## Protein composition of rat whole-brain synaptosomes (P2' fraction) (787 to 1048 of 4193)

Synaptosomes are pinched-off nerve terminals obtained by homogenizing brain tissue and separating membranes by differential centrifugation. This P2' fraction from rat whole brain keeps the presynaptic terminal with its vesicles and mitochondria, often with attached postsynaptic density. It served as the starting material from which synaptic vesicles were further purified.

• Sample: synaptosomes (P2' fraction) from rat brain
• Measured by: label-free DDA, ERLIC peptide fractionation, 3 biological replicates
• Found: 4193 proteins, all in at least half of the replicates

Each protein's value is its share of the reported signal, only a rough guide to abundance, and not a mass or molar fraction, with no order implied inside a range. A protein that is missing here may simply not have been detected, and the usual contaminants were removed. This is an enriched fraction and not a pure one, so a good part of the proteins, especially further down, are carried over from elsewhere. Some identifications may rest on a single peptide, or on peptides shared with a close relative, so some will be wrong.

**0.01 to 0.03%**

| gene name | description |
| --- | --- |
| A0A0G2K5A4 | Uncharacterized protein |
| AABR07007121.1 | 60S ribosomal protein L7a |
| Abhd11 | Protein Abhd11 |
| Abi1 | Abl interactor 1 |
| Acaa2 | 3-ketoacyl-CoA thiolase, mitochondrial |
| Acly | ATP-citrate synthase |
| Acsbg1 | Long-chain-fatty-acid--CoA ligase ACSBG1 |
| Adam22 | Protein Adam22 |
| Adh5 | Alcohol dehydrogenase class-3 |
| Agap2 | Arf-GAP with GTPase, ANK repeat and PH domain-containing protein 2 |
| Agk | Protein Agk |
| Ak3 | GTP:AMP phosphotransferase AK3, mitochondrial |
| Aldh18a1 | Protein Aldh18a1 |
| Aldh9a1 | 4-trimethylaminobutyraldehyde dehydrogenase |
| Ap3b2 | AP-3 complex subunit beta |
| Arfgap1 | ADP-ribosylation factor GTPase activating protein 1 heart isoform |
| Arhgap1 | Protein Arhgap1 |
| Armc10 | Armadillo repeat-containing protein 10 |
| Arpc5 | Actin-related protein 2/3 complex subunit 5 |
| Atad1 | Outer mitochondrial transmembrane helix translocase |
| Atl1 | Atlastin-1 |
| Atp1b3 | Sodium/potassium-transporting ATPase subunit beta-3 |
| B0BNC9 | Quinone oxidoreductase-like protein 2 |
| Bcat1 | Branched-chain-amino-acid aminotransferase, cytosolic |
| Bckdha | 2-oxoisovalerate dehydrogenase subunit alpha, mitochondrial |
| Cacnb4 | Voltage-dependent L-type calcium channel subunit beta-4 |
| Cacng8 | Voltage-dependent calcium channel gamma subunit |
| Cadm4 | Cell adhesion molecule 4 |
| Cadps2 | Protein Cadps2 |
| Camk4 | Calcium/calmodulin-dependent protein kinase type IV |
| Caskin1 | Caskin-1 |
| Cbln1 | Cerebellin-1 |
| Cct4 | T-complex protein 1 subunit delta |
| Cct5 | T-complex protein 1 subunit epsilon |
| Cct7 | Protein Cct7 |
| Cdc37 | Hsp90 co-chaperone Cdc37 |
| Cdh2 | Cadherin-2 |
| Chmp4b | Charged multivesicular body protein 4B |
| Cisd3 | Protein Cisd3 |
| Cmpk1 | UMP-CMP kinase |
| Cmpk2 | Protein Cmpk2 |
| Cntnap1 | Contactin-associated protein 1 |
| Coa3 | Protein Coa3 |
| Coro1c | Coronin |
| Cotl1 | Coactosin-like protein |
| Cpe | Carboxypeptidase E |
| Crat | Carnitine O-acetyltransferase |
| Csnk2b | Casein kinase II subunit beta |
| Cspg5 | Chondroitin sulfate proteoglycan 5 |
| Csrp1 | Cysteine and glycine-rich protein 1 |
| Ctnna1 | Catenin (Cadherin associated protein), alpha 1 |
| Cttn | Src substrate cortactin |
| Cyb5r1 | NADH-cytochrome b5 reductase |
| Cyb5r3 | NADH-cytochrome b5 reductase 3 |
| Dab2ip | Disabled homolog 2-interacting protein |
| Dbt | Dihydrolipoamide branched chain transacylase E2 |
| Decr1 | 2,4-dienoyl CoA reductase 1, mitochondrial, isoform CRA_a |
| Diras2 | Protein Diras2 |
| Dlg3 | Disks large homolog 3 |
| Dlgap3 | Disks large-associated protein 3 |
| Dnaja3 | Protein Dnaja3 |
| Dnajc11 | DnaJ (Hsp40) homolog, subfamily C, member 11 |
| Dpp10 | Inactive dipeptidyl peptidase 10 |
| Dtd1 | D-tyrosyl-tRNA(Tyr) deacylase |
| Dynlrb1 | Dynein light chain roadblock-type 1 |
| Ech1 | Delta(3,5)-Delta(2,4)-dienoyl-CoA isomerase, mitochondrial |
| Eci1 | Enoyl-CoA delta isomerase 1, mitochondrial |
| Eci2 | Enoyl-CoA delta isomerase 2 |
| Eef1g | Elongation factor 1-gamma |
| Ehd1 | EH domain-containing protein 1 |
| Ehd3 | EH domain-containing protein 3 |
| Eif4a2 | Eukaryotic initiation factor 4A-II |
| Eif4h | Eukaryotic translation initiation factor 4H |
| Erp29 | Endoplasmic reticulum resident protein 29 |
| Ethe1 | Ethylmalonic encephalopathy 1 |
| Ezr | Ezrin |
| Fabp5 | Fatty acid-binding protein 5 |
| Fam136a | Protein FAM136A |
| Fam210a | Protein FAM210A |
| Fam49b | Fam49b protein |
| Fasn | Fatty acid synthase |
| Fis1 | Mitochondrial fission 1 protein |
| Fth1 | Ferritin |
| Gabra2 | Gamma-aminobutyric acid receptor subunit alpha-2 |
| Gabrb1 | Gamma-aminobutyric acid receptor subunit beta-1 |
| Git1 | ARF GTPase-activating protein GIT1 |
| Glo1 | Lactoylglutathione lyase |
| Gnat3 | Guanine nucleotide-binding protein G(t) subunit alpha-3 |
| Gng13 | Protein Gng13 |
| Gpd1l | Glycerol-3-phosphate dehydrogenase |
| Gphn | Gephyrin |
| Grin1 | Glutamate receptor ionotropic, NMDA 1 |
| Grm2 | Metabotropic glutamate receptor 2 |
| Grpel1 | GrpE protein homolog 1, mitochondrial |
| Gsk3b | Glycogen synthase kinase 3 beta, isoform CRA_b |
| Gsto1 | Glutathione S-transferase omega-1 |
| Hadh | Hydroxyacyl-coenzyme A dehydrogenase, mitochondrial |
| Hagh | Hydroxyacyl glutathione hydrolase |
| Hepacam | Protein Hepacam |
| Homer3 | Homer protein homolog 3 |
| Hprt1 | Hypoxanthine-guanine phosphoribosyltransferase |
| Hras | GTPase HRas |
| Hsbp1 | Heat shock factor-binding protein 1 |
| Idh1 | Isocitrate dehydrogenase [NADP] cytoplasmic |
| Igsf8 | Immunoglobulin superfamily, member 8, isoform CRA_b |
| Impa1 | Inositol monophosphatase 1 |
| Impact | Protein IMPACT |
| Iqca1 | Protein Iqca1 |
| Kcnab2 | Voltage-gated potassium channel subunit beta-2 |
| Kif5a | Kinesin heavy chain isoform 5A |
| Kif5c | Kinesin heavy chain isoform 5C |
| Kmt2d | Protein Kmt2d |
| Kpnb1 | Importin subunit beta-1 |
| Lancl2 | LanC lantibiotic synthetase component C-like 2 (Bacterial) |
| Lgi1 | Leucine-rich glioma-inactivated protein 1 |
| LOC100911485 | Mitofusin 2 |
| LOC100912618 | Protein LOC100912618 |
| LOC102556337 | Protein LOC102556337 |
| LOC689499 | Protein LOC689499 |
| Lrriq3 | Leucine-rich repeat and IQ domain-containing protein 3 |
| Lsm3 | LSM3 homolog, U6 small nuclear RNA associated (S. cerevisiae) (Predicted) |
| Macf1 | Microtubule-actin cross-linking factor 1 |
| Mag | Myelin-associated glycoprotein |
| Magi1 | Membrane-associated guanylate kinase, WW and PDZ domain-containing protein 1 |
| Man2a1 | Alpha-mannosidase 2 |
| Map1lc3a | Microtubule-associated protein 1 light chain 3 alpha |
| Map1lc3b2 | Protein Map1lc3b2 |
| Map7 | Protein Map7 |
| Mapre1 | Microtubule-associated protein RP/EB family member 1 |
| Mapre2 | Microtubule-associated protein RP/EB family member 2 |
| Mff | Mitochondrial fission factor |
| Micos10 | MICOS complex subunit Mic10 |
| Mobp | Myelin-associated oligodendrocyte basic protein |
| Mrpl12 | Protein Mrpl12 |
| Mrpl39 | Protein Mrpl39 |
| Mt-co1 | Cytochrome c oxidase subunit 1 |
| Mt-co3 | Cytochrome c oxidase subunit 3 |
| Mtarc1 | Mitochondrial amidoxime reducing component 2 |
| Mthfd1l | Mthfd1l protein |
| Mtx2 | Metaxin 2 |
| Ndufa1 | Protein Ndufa1 |
| Ndufc1 | Protein Ndufc1 |
| Nebl | Protein Nebl |
| Nipsnap3b | Nipsnap homolog 3A (C. elegans) |
| Nlk | Serine/threonine-protein kinase NLK |
| Nptx1 | Neuronal pentraxin-1 |
| Nras | GTPase NRas |
| Nrcam | Neuronal cell adhesion molecule |
| Nrxn1 | Neurexin-1 |
| Nrxn3 | Neurexin-3 |
| Ogt | O-linked N-acetylglucosamine (GlcNAc) transferase (UDP-N-acetylglucosamine:polypeptide-N-acetylglucosaminyl transferase), isoform CRA_a |
| Olfm1 | Noelin |
| Oxr1 | Oxidation resistance protein 1 |
| Pacsin2 | Protein kinase C and casein kinase substrate in neurons 2 |
| Pak2 | Serine/threonine-protein kinase PAK 2 |
| Parp14 | Poly [ADP-ribose] polymerase |
| Pcca | Propionyl-CoA carboxylase alpha chain, mitochondrial |
| Pccb | Propionyl coenzyme A carboxylase, beta polypeptide |
| Pcdh1 | Protein Pcdh1 |
| Pck2 | Protein Pck2 |
| Pcp4 | Calmodulin regulator protein PCP4 |
| Pdcd6ip | Programmed cell death 6-interacting protein |
| Pin1 | Peptidylprolyl isomerase |
| Pip4k2b | Phosphatidylinositol 5-phosphate 4-kinase type-2 beta |
| Pip5k1c | Phosphatidylinositol 4-phosphate 5-kinase type-1 gamma |
| Pkp4 | Protein Pkp4 |
| Plgrkt | Plasminogen receptor (KT) |
| Ppfia3 | Liprin-alpha-3 |
| Ppp1cb | Serine/threonine-protein phosphatase PP1-beta catalytic subunit |
| Ppp1cc | Serine/threonine-protein phosphatase PP1-gamma catalytic subunit |
| Ppp1r9b | Neurabin-2 |
| Ppp2r2a | Serine/threonine-protein phosphatase 2A 55 kDa regulatory subunit B alpha isoform |
| Prkcd | Protein kinase C |
| Prkce | Protein kinase C epsilon type |
| Psma5 | Proteasome subunit alpha type-5 |
| Ptges3 | Prostaglandin E synthase 3 |
| Ptprd | Protein Ptprd |
| Ptprs | Receptor-type tyrosine-protein phosphatase S |
| Pura | Transcriptional activator protein Pur-alpha |
| Purb | Transcriptional regulator protein Pur-beta |
| Qdpr | Dihydropteridine reductase |
| Rab18 | Ras-related protein Rab-18 |
| Ranbp1 | Protein Ranbp1 |
| Rap2a | Protein Rap2a |
| Rap2b | Ras-related protein Rap-2b |
| Rgs17 | Protein Rgs17 |
| Rgs7 | Regulator of G-protein signaling 7 |
| Rhot1 | Protein Rhot1 |
| Rmdn3 | Regulator of microtubule dynamics protein 3 |
| Rock2 | Rho-associated protein kinase |
| Rogdi | Protein rogdi homolog |
| Rpo1-3 | Protein Rpo1-3 |
| Scg2 | Secretogranin-2 |
| Scn2a | Sodium channel protein type 2 subunit alpha |
| Scn2b | Sodium channel regulatory subunit beta-2 |
| Sco1 | Protein Sco1 |
| Scp2 | Protein Podn |
| Sdhc | Protein Sdhc |
| Septin9 | Septin-9 |
| Sh3bgrl3 | SH3 domain-binding glutamic acid-rich-like protein 3 |
| Shank3 | SH3 and multiple ankyrin repeat domains protein 3 |
| Shmt2 | Serine hydroxymethyltransferase |
| Slc24a2 | Sodium/potassium/calcium exchanger 2 |
| Slc25a20 | Mitochondrial carnitine/acylcarnitine carrier protein |
| Slc25a46 | Mitochondrial outer membrane protein SLC25A46 |
| Slc4a10 | Sodium-driven chloride bicarbonate exchanger |
| Slc8a1 | Sodium/calcium exchanger 1 |
| Snph | Syntaphilin |
| Specc1 | Protein Specc1 |
| Sri | LOC683667 protein |
| St13 | Hsc70-interacting protein |
| Stip1 | Stress-induced-phosphoprotein 1 |
| Strip1 | Protein Strip1 |
| Stx12 | Syntaxin-12 |
| Stxbp5 | Syntaxin-binding protein 5 |
| Syt12 | Synaptotagmin-12 |
| Tceb2 | Transcription elongation factor B polypeptide 2 |
| Tfam | Transcription factor A, mitochondrial |
| Timm44 | Mitochondrial import inner membrane translocase subunit TIM44 |
| Timm50 | Protein Timm50 |
| Tjp1 | Protein Tjp1 |
| Tmem11 | Transmembrane protein 11, mitochondrial |
| Tmem163 | Transmembrane protein 163 |
| Tmem30a | Cell cycle control protein 50A |
| Tnr | Tenascin R, isoform CRA_b |
| Txn | Thioredoxin |
| Ube2d3 | Ubiquitin-conjugating enzyme E2 D3 |
| Ube2o | Protein Ube2o |
| Ube2v2 | Ubiquitin-conjugating enzyme E2 variant 2 |
| Ubqln2 | Protein Ubqln2 |
| Ugp2 | Protein Ugp2 |
| Usp5 | Protein Usp5 |
| Vat1 | Synaptic vesicle membrane protein VAT-1 homolog |
| Vat1l | Protein Vat1l |
| Wdr37 | Protein Wdr37 |
| Zzef1 | Protein Zzef1 |

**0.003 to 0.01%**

| gene name | name |
| --- | --- |
| Aldh1a1 | Aldehyde dehydrogenase 1A1 |
| Ap3d1 | Adaptor-related protein complex 3, delta 1 subunit, isoform CRA_b |
| Ap3m2 | AP-3 complex subunit mu-2 |
| Atp13a1 | Cation-transporting ATPase |
| Comtd1 | Catechol-O-methyltransferase domain containing 1 (Predicted), isoform CRA_a |
| Dlgap1 | Discs, large (Drosophila) homolog-associated protein 1, isoform CRA_a |
| Dusp3 | MAGUK p55 subfamily member 3 |
| Eif5a | Eukaryotic translation initiation factor 5A-1 |
| Gabbr2 | Gamma-aminobutyric acid type B receptor subunit 2 |
| Inpp5a | Inositol polyphosphate-5-phosphatase A |
| Iqsec3 | IQ motif and SEC7 domain-containing protein 3 |
| Mgll | Monoglyceride lipase |
| Mx1 | Interferon-induced GTP-binding protein Mx1 |
| Nlgn3 | Neuroligin-3 |
| Nrn1 | Neuritin |
| Pak3 | Serine/threonine-protein kinase PAK 3 |
| Pdk1 | [Pyruvate dehydrogenase (acetyl-transferring)] kinase isozyme 1, mitochondrial |
| Pdxp | Pdxp protein |
| Ppm1e | Protein phosphatase 1E |
| Ppp1r9a | Neurabin-1 |
| Ppp2r5e | Protein Ppp2r5e |
| Prrt1 | Proline-rich transmembrane protein 1 |
| Tom1l2 | Protein Tom1l2 |
| Trappc3 | Trafficking protein particle complex subunit 3 |
| Uvrag | Protein Uvrag |
| Vps26b | Protein Vps26b |